# Rattus norvegicus Syntaxin-1B (Stx1b) [P61265]

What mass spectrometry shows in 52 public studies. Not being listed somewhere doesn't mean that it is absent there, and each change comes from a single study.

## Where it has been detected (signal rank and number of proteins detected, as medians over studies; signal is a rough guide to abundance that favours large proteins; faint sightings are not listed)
- cerebellum molecular layer; #40 of 5100 (1 study)
- cerebral cortex; #55 of 3900 (1 study)
- nucleus accumbens; #79 of 5900 (2 studies, 77 to 81)
- cerebellar white matter; #84 of 4900 (1 study)
- medial amygdala; #94 of 4500 (1 study)
- lateral septum; #89 of 3800 (1 study)
- brain; #110 of 3200 (9 studies, middle half 73 to 130)
- hippocampus; #130 of 4000 (11 studies, middle half 110 to 140)
- medial prefrontal cortex; #140 of 4500 (1 study)
- spinal cord; #170 of 5500 (4 studies, 110 to 180)
- neocortex; #160 of 3300 (1 study)
- frontal cortex; #240 of 5800 (2 studies)
- spinal dorsal horn; #150 of 1700 (1 study)
- cortical neurons; #220 of 3300 (2 studies, 170 to 270)
- neurointermediate lobe of pituitary; #500 of 7400 (2 studies, 420 to 570)
- retina; #200 of 690 (1 study)
- trigeminal ganglion; #680 of 4800 (1 study)
- visual cortex; #720 of 1900 (1 study)
- ependymal cells; #760 of 1100 (1 study)
- oligodendrocyte precursor cells; #1800 of 3400 (1 study)
- PC12 cells; #2400 of 3600 (1 study)
- cultured neuronal cells; #3200 of 6300 (1 study)

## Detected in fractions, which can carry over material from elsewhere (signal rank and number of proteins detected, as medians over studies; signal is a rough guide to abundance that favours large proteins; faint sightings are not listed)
- brain, synaptic vesicles; #38 of 2300 (2 studies, 21 to 54)
- striatum, membranes; #59 of 2400 (1 study)
- hippocampus, synaptoneurosomes; #95 of 3800 (1 study)
- hippocampus, synaptosomes; #83 of 2100 (1 study)
- frontal cortex, synaptosomes; #160 of 6700 (1 study)
- prefrontal cortex, non-synaptic mitochondria; #64 of 960 (1 study)
- cultured neurons, membranes; #110 of 2300 (1 study)
- prefrontal cortex, synaptosomes; #120 of 1800 (1 study)
- prefrontal cortex, synaptosol; #120 of 850 (1 study)
- prefrontal cortex, cytosol; #250 of 1200 (2 studies)

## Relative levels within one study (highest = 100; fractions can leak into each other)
- brain 100

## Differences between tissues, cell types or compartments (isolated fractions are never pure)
- synaptic vesicle fraction vs synaptosome fraction [Rattus norvegicus brain]: 2.8-fold higher (n=3)
- brain vs liver [Rattus norvegicus]: quantified only in brain (n=3)
- liver vs brain [Rattus norvegicus]: quantified only in brain (n=8, technical repeats)